Title: Effect of NUDT5 knockout on PPAT co-immunoprecipitates from human MTHFD1 K56R cells

PPAT, the rate-limiting enzyme of de novo purine synthesis, was immunoprecipitated from cells carrying an engineered K56R mutation in the folate enzyme MTHFD1. Cells lacking NUDT5, a Nudix hydrolase that cleaves ADP-sugars, were compared with NUDT5 wild-type cells. The study finds that NUDT5 represses purine synthesis by binding PPAT as a scaffold rather than through its enzymatic activity. This comparison asks which PPAT-associated proteins depend on NUDT5.

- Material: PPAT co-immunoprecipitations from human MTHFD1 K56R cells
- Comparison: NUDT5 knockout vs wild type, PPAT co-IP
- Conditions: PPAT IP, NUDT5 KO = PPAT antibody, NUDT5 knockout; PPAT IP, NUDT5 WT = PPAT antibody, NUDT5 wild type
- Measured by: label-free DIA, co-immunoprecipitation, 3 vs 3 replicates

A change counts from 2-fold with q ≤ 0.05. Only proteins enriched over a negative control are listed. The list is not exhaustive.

Of 1662 proteins compared, none was higher and 1 lower in “PPAT IP, NUDT5 KO” than in “PPAT IP, NUDT5 WT”.

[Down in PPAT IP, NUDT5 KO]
ADP-sugar pyrophosphatase (NUDT5) [Q9UKK9]: 6.6×, 3/3 agree, q=0.003.

NUDT5 falls sharply, toward the level seen with a control antibody. Because the knockout removes NUDT5 from the cells entirely, this loss reflects its absence rather than a change in binding.